## Staphylococcus aureus SAUSA300_1155 – Zinc metalloprotease

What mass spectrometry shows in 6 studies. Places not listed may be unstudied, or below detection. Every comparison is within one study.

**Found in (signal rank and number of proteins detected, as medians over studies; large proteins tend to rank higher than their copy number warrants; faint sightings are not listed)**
cultured cells: #610 of 1400 (6 studies, 370 to 720)

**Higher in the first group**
6 µM L15 (5 h) vs DMSO [Staphylococcus aureus USA300 Lac (JE2) cells]: 2.3-fold (n=4)
6 h vs 3 h of growth [secreted proteins from Staphylococcus aureus USA300 LAC cultures grown in TSB]: 1.9-fold (n=4)
16 h vs 3 h of growth [secreted proteins from Staphylococcus aureus USA300 LAC cultures grown in TSB]: 1.8-fold (n=4)
growth in milk vs growth on bovine serum [Staphylococcus aureus JE2 (MRSA) cultures grown on agar]: 1.9-fold (n=5)

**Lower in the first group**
16 h vs 3 h of growth [cells of Staphylococcus aureus USA300 LAC grown in TSB]: 2.1-fold (n=4)
growth on bovine serum vs growth on BHI [Staphylococcus aureus JE2 (MRSA) cultures grown on agar]: 1.8-fold (n=5)